# AaeL_AAEL003687 – Histone H2A, Aedes aegypti

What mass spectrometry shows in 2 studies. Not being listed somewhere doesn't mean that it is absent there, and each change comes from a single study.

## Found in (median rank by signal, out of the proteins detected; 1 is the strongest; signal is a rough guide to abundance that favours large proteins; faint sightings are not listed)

Aag-2 cells  rank 2 of 1400 (1 study)
Aag-2 cells (Aedes aegypti with Chikungunya virus)  rank 2 of 1300 (1 study)
midgut  rank 72 of 2900 (1 study)